**Macaca fascicularis RAB6B, RAB6B, member RAS oncogene family**

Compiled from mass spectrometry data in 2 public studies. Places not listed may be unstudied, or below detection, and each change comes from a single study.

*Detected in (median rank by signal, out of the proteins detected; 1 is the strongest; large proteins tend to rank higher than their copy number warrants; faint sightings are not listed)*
spinal cord	no. 290 of 5200 (1 study)
cerebral cortex	no. 430 of 5300 (1 study)

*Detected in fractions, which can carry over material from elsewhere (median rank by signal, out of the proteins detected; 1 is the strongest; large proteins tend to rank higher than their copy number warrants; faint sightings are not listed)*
cerebral cortex, synaptosomes	no. 700 of 7900 (1 study)